**FA 36:0**

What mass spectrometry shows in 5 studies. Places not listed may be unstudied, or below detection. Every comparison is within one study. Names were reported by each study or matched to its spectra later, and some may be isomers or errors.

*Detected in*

  fruit (Fragaria x ananassa)  1 study
  blood plasma (Homo sapiens)  1 study
  leaf (Lactuca sativa)  1 study
  feces (Mus musculus)  1 study
  basal ganglia (Mus musculus)  1 study
  cerebellum (Mus musculus)  1 study
  cerebral cortex (Mus musculus)  1 study
  hippocampus (Mus musculus)  1 study
  hypothalamus (Mus musculus)  1 study
  medulla (Mus musculus)  1 study
  midbrain (Mus musculus)  1 study
  olfactory bulb (Mus musculus)  1 study
  pons (Mus musculus)  1 study
  thalamus (Mus musculus)  1 study
  lung (Mus musculus)  1 study
  lung (Mus musculus with Mycobacterium tuberculosis)  1 study
  leaf (Ocimum basilicum)  1 study

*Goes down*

  16 weeks vs 3 weeks old [cerebellum of male and female C57BL/6NCrl mice]: 2.6x (n=16)